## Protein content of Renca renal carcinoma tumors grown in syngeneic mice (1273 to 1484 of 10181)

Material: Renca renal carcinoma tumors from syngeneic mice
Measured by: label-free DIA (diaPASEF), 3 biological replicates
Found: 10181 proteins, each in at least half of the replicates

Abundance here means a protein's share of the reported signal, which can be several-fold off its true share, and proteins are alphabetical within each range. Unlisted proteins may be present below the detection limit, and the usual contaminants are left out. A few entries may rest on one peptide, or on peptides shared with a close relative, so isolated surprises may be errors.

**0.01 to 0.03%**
Aacs Acetoacetyl-CoA synthetase [Q9D2R0]
Actbl2 Beta-actin-like protein 2 [Q8BFZ3]
Actg1 Actin, cytoplasmic 2 [P63260]
Adrm1 Proteasomal ubiquitin receptor ADRM1 [Q9JKV1]
Adsl Adenylosuccinate lyase [P54822]
Adss2 Adenylosuccinate synthetase isozyme 2 [P46664]
Aldoc Fructose-bisphosphate aldolase C [P05063]
Alox5ap Arachidonate 5-lipoxygenase-activating protein [P30355]
Ankfy1 Rabankyrin-5 [Q810B6]
Ano6 Anoctamin-6 [Q6P9J9]
Ap3b1 AP-3 complex subunit beta-1 [Q9Z1T1]
Ap3d1 AP-3 complex subunit delta-1 [O54774]
Ap3m1 AP-3 complex subunit mu-1 [Q9JKC8]
Apool MICOS complex subunit Mic27 [Q78IK4]
Arhgap17 Rho GTPase-activating protein 17 [Q3UIA2]
Asah1 Acid ceramidase [Q9WV54]
Atg3 Ubiquitin-like-conjugating enzyme ATG3 [Q9CPX6]
Atg7 Ubiquitin-like modifier-activating enzyme ATG7 [Q9D906]
Atl3 Atlastin-3 [Q91YH5]
Atp6v0a1 V-type proton ATPase 116 kDa subunit a 1 [Q9Z1G4]
Bag6 Large proline-rich protein BAG6 [Q9Z1R2]
Bgn Biglycan [P28653]
Bst2 Bone marrow stromal antigen 2 [Q8R2Q8]
Bzw1 eIF5-mimic protein 2 [Q9CQC6]
Ccdc159 Coiled-coil domain-containing protein 159 [Q8C963]
Cd47 Leukocyte surface antigen CD47 [Q61735]
Cdipt CDP-diacylglycerol--inositol 3-phosphatidyltransferase [Q8VDP6]
Ces1c Carboxylesterase 1C [P23953]
Chdh Choline dehydrogenase, mitochondrial [Q8BJ64]
Cisd2 CDGSH iron-sulfur domain-containing protein 2 [Q9CQB5]
Cldn3 Claudin-3 [Q9Z0G9]
Clu Clusterin [Q06890]
Cmpk1 UMP-CMP kinase [Q9DBP5]
Col6a1 Collagen alpha-1(VI) chain [Q04857]
Cops2 COP9 signalosome complex subunit 2 [P61202]
Cops3 COP9 signalosome complex subunit 3 [O88543]
Cops4 COP9 signalosome complex subunit 4 [O88544]
Cpox Oxygen-dependent coproporphyrinogen-III oxidase, mitochondrial [P36552]
Creld1 Protein disulfide isomerase Creld1 [Q91XD7]
Crip1 Cysteine-rich protein 1 [P63254]
Cryz Quinone oxidoreductase [P47199]
Csnk2b Casein kinase II subunit beta [P67871]
Ctnna1 Catenin alpha-1 [P26231]
Ctnnb1 Catenin beta-1 [Q02248]
Ctps1 CTP synthase 1 [P70698]
Cul2 Cullin-2 [Q9D4H8]
Cyfip1 Cytoplasmic FMR1-interacting protein 1 [Q7TMB8]
Cyrib CYFIP-related Rac1 interactor B [Q921M7]
Dazap1 DAZ-associated protein 1 [Q9JII5]
Ddx19a ATP-dependent RNA helicase DDX19A [Q61655]
Dhrs4 Dehydrogenase/reductase SDR family member 4 [Q99LB2]
Diaph1 Protein diaphanous homolog 1 [O08808]
Dnaja1 DnaJ homolog subfamily A member 1 [P63037]
Dnajb1 DnaJ homolog subfamily B member 1 [Q9QYJ3]
Dpp7 Dipeptidyl peptidase 2 [Q9ET22]
Dysf Dysferlin [Q9ESD7]
Edc4 Enhancer of mRNA-decapping protein 4 [Q3UJB9]
Eif2s3x Eukaryotic translation initiation factor 2 subunit 3, X-linked [Q9Z0N1]
Eif5 Eukaryotic translation initiation factor 5 [P59325]
Endod1 Endonuclease domain-containing 1 protein [Q8C522]
Enpp4 Bis(5'-adenosyl)-triphosphatase enpp4 [Q8BTJ4]
Ergic1 Endoplasmic reticulum-Golgi intermediate compartment protein 1 [Q9DC16]
Faf2 FAS-associated factor 2 [Q3TDN2]
Fam98b Protein FAM98B [Q80VD1]
Fbln2 Fibulin-2 [P37889]
Fbn1 Fibrillin-1 [Q61554]
Fcgrt IgG receptor FcRn large subunit p51 [Q61559]
Fermt2 Fermitin family homolog 2 [Q8CIB5]
Flii Protein flightless-1 homolog [Q9JJ28]
Fscn1 Fascin [Q61553]
Fut8 Alpha-(1,6)-fucosyltransferase [Q9WTS2]
Fxr1 RNA-binding protein FXR1 [Q61584]
Gatd3 Glutamine amidotransferase-like class 1 domain-containing protein 3, mitochondrial [Q9D172]
Gde1 Glycerophosphodiester phosphodiesterase 1 [Q9JL56]
Gfpt1 Glutamine--fructose-6-phosphate aminotransferase [isomerizing] 1 [P47856]
Gls Glutaminase kidney isoform, mitochondrial [D3Z7P3]
Gna13 Guanine nucleotide-binding protein subunit alpha-13 [P27601]
Gnpnat1 Glucosamine 6-phosphate N-acetyltransferase [Q9JK38]
Gorasp2 Golgi reassembly-stacking protein 2 [Q99JX3]
Gsta3 Glutathione S-transferase A3 [P30115]
Gusb Beta-glucuronidase [P12265]
Gyg1 Glycogenin-1 [Q9R062]
Gys1 Glycogen [starch] synthase, muscle [Q9Z1E4]
Has1 Hyaluronan synthase 1 [Q61647]
Hbb-b2 Hemoglobin subunit beta-2 [P02089]
Hdgf Hepatoma-derived growth factor [P51859]
Hmgb2 High mobility group protein B2 [P30681]
Hs1bp3 HCLS1-binding protein 3 [Q3TC93]
Hspa4l Heat shock 70 kDa protein 4L [P48722]
Htatip2 Protein HTATIP2 [Q9Z2G9]
Ifi35 Interferon-induced 35 kDa protein homolog [Q9D8C4]
Ilf3 Interleukin enhancer-binding factor 3 [Q9Z1X4]
Isg15 Ubiquitin-like protein ISG15 [Q64339]
Itgam Integrin alpha-M [P05555]
Lamtor4 Ragulator complex protein LAMTOR4 [Q8CF66]
Lcn2 Neutrophil gelatinase-associated lipocalin [P11672]
Lgals9 Galectin-9 [O08573]
Lima1 LIM domain and actin-binding protein 1 [Q9ERG0]
Lpcat3 Lysophospholipid acyltransferase 5 [Q91V01]
Lrrc47 Leucine-rich repeat-containing protein 47 [Q505F5]
Mat2b Methionine adenosyltransferase 2 subunit beta [Q99LB6]
Mavs Mitochondrial antiviral-signaling protein [Q8VCF0]
Mcu Calcium uniporter protein, mitochondrial [Q3UMR5]
Mmut Methylmalonyl-CoA mutase, mitochondrial [P16332]
Mob1a MOB kinase activator 1A [Q921Y0]
Mpc2 Mitochondrial pyruvate carrier 2 [Q9D023]
Mrps34 Small ribosomal subunit protein mS34 [Q9JIK9]
Mrps5 Small ribosomal subunit protein uS5m [Q99N87]
Mrps6 Small ribosomal subunit protein bS6m [P58064]
Mrps9 Small ribosomal subunit protein uS9m [Q9D7N3]
Mvd Diphosphomevalonate decarboxylase [Q99JF5]
Myh14 Myosin-14 [Q6URW6]
Myrf Myelin regulatory factor [Q3UR85]
Naa15 N-alpha-acetyltransferase 15, NatA auxiliary subunit [Q80UM3]
Ncln BOS complex subunit NCLN [Q8VCM8]
Ndufa11 NADH dehydrogenase [ubiquinone] 1 alpha subcomplex subunit 11 [Q9D8B4]
Ndufa6 NADH dehydrogenase [ubiquinone] 1 alpha subcomplex subunit 6 [Q9CQZ5]
Nisch Nischarin [Q80TM9]
Nln Neurolysin, mitochondrial [Q91YP2]
Nolc1 Nucleolar and coiled-body phosphoprotein 1 [E9Q5C9]
Ntmt1 N-terminal Xaa-Pro-Lys N-methyltransferase 1 [Q8R2U4]
Nudt21 Cleavage and polyadenylation specificity factor subunit 5 [Q9CQF3]
P01915 H-2 class II histocompatibility antigen, E-D beta chain
P4ha2 Prolyl 4-hydroxylase subunit alpha-2 [Q60716]
Pak2 Serine/threonine-protein kinase PAK 2 [Q8CIN4]
Pcca Propionyl-CoA carboxylase alpha chain, mitochondrial [Q91ZA3]
Pcmt1 Protein-L-isoaspartate(D-aspartate) O-methyltransferase [P23506]
Pcolce Procollagen C-endopeptidase enhancer 1 [Q61398]
Pcyox1 Prenylcysteine oxidase 1 [Q9CQF9]
Pdcd5 Programmed cell death protein 5 [P56812]
Pdhx Pyruvate dehydrogenase protein X component, mitochondrial [Q8BKZ9]
Pds5a Sister chromatid cohesion protein PDS5 homolog A [Q6A026]
Pdxdc1 Pyridoxal-dependent decarboxylase domain-containing protein 1 [Q99K01]
Pea15 Astrocytic phosphoprotein PEA-15 [Q62048]
Pgrmc2 Membrane-associated progesterone receptor component 2 [Q80UU9]
Pigu GPI-anchor transamidase component PIGU [Q8K358]
Pitpnb Phosphatidylinositol transfer protein beta isoform [P53811]
Pitrm1 Presequence protease, mitochondrial [Q8K411]
Plg Plasminogen [P20918]
Pltp Phospholipid transfer protein [P55065]
Ppid Peptidyl-prolyl cis-trans isomerase D [Q9CR16]
Ppif Peptidyl-prolyl cis-trans isomerase F, mitochondrial [Q99KR7]
Ppm1g Protein phosphatase 1G [Q61074]
Ppp1r7 Protein phosphatase 1 regulatory subunit 7 [Q3UM45]
Ppp3cb Serine/threonine-protein phosphatase 2B catalytic subunit beta isoform [P48453]
Prkaa1 5'-AMP-activated protein kinase catalytic subunit alpha-1 [Q5EG47]
Prmt5 Protein arginine N-methyltransferase 5 [Q8CIG8]
Prodh Proline dehydrogenase 1, mitochondrial [Q9WU79]
Psma2 Proteasome subunit alpha type-2 [P49722]
Psme3 Proteasome activator complex subunit 3 [P61290]
Ptbp2 Polypyrimidine tract-binding protein 2 [Q91Z31]
Ptpa Serine/threonine-protein phosphatase 2A activator [P58389]
Qki KH domain-containing RNA-binding protein QKI [Q9QYS9]
Rab22a Ras-related protein Rab-22A [P35285]
Rab5b Ras-related protein Rab-5B [P61021]
Rac2 Ras-related C3 botulinum toxin substrate 2 [Q05144]
Rad23a UV excision repair protein RAD23 homolog A [P54726]
Rad23b UV excision repair protein RAD23 homolog B [P54728]
Rasal1 RasGAP-activating-like protein 1 [Q9Z268]
Rbbp7 Histone-binding protein RBBP7 [Q60973]
Rbbp9 Serine hydrolase RBBP9 [O88851]
Rbm39 RNA-binding protein 39 [Q8VH51]
Rbpms RNA-binding protein with multiple splicing [Q9WVB0]
Rpa1 Replication protein A 70 kDa DNA-binding subunit [Q8VEE4]
Rprd1b Regulation of nuclear pre-mRNA domain-containing protein 1B [Q9CSU0]
Rps15 Small ribosomal subunit protein uS19 [P62843]
Rras2 Ras-related protein R-Ras2 [P62071]
Sbds Ribosome maturation protein SBDS [P70122]
Scpep1 Retinoid-inducible serine carboxypeptidase [Q920A5]
Scrib Protein scribble homolog [Q80U72]
Sdhd Succinate dehydrogenase [ubiquinone] cytochrome b small subunit, mitochondrial [Q9CXV1]
Sec61a2 Protein transport protein Sec61 subunit alpha isoform 2 [Q9JLR1]
Sec62 Translocation protein SEC62 [Q8BU14]
Selenof Selenoprotein F [Q9ERR7]
Sephs1 Selenide, water dikinase 1 [Q8BH69]
Serpina3m Serine protease inhibitor A3M [Q03734]
Sf3a3 Splicing factor 3A subunit 3 [Q9D554]
Sfxn1 Sideroflexin-1 [Q99JR1]
Slc30a7 Zinc transporter 7 [Q9JKN1]
Slco2a1 Solute carrier organic anion transporter family member 2A1 [Q9EPT5]
Smarca5 SWI/SNF-related matrix-associated actin-dependent regulator of chromatin subfamily A member 5 [Q91ZW3]
Sntb2 Beta-2-syntrophin [Q61235]
Spcs1 Signal peptidase complex subunit 1 [Q9D958]
Spr Sepiapterin reductase [Q64105]
Sptb Spectrin beta chain, erythrocytic [P15508]
Srp54 Signal recognition particle subunit SRP54 [P14576]
Srsf10 Serine/arginine-rich splicing factor 10 [Q9R0U0]
Steap3 Metalloreductase STEAP3 [Q8CI59]
Stx7 Syntaxin-7 [O70439]
Sugt1 Protein SGT1 homolog [Q9CX34]
Tagln Transgelin [P37804]
Tars3 Threonine--tRNA ligase 2, cytoplasmic [Q8BLY2]
Tbcb Tubulin-folding cofactor B [Q9D1E6]
Tbcd Tubulin-specific chaperone D [Q8BYA0]
Thrap3 Thyroid hormone receptor-associated protein 3 [Q569Z6]
Thrb Thyroid hormone receptor beta [P37242]
Timm44 Mitochondrial import inner membrane translocase subunit TIM44 [O35857]
Timm50 Mitochondrial import inner membrane translocase subunit TIM50 [Q9D880]
Tnc Tenascin [Q80YX1]
Tpd52 Tumor protein D52 [Q62393]
Tpm2 Tropomyosin beta chain [P58774]
Tubal3 Tubulin alpha chain-like 3 [Q3UX10]
Txndc17 Thioredoxin domain-containing protein 17 [Q9CQM5]
U2surp U2 snRNP-associated SURP motif-containing protein [Q6NV83]
Ube2k Ubiquitin-conjugating enzyme E2 K [P61087]
Ube2v2 Ubiquitin-conjugating enzyme E2 variant 2 [Q9D2M8]
Upf1 Regulator of nonsense transcripts 1 [Q9EPU0]
Uqcc2 Ubiquinol-cytochrome c reductase complex assembly factor 2 [Q9CQY6]
Vkorc1 Vitamin K epoxide reductase complex subunit 1 [Q9CRC0]
Vmp1 Vacuole membrane protein 1 [Q99KU0]
Vti1b Vesicle transport through interaction with t-SNAREs homolog 1B [O88384]
Zmpste24 CAAX prenyl protease 1 homolog [Q80W54]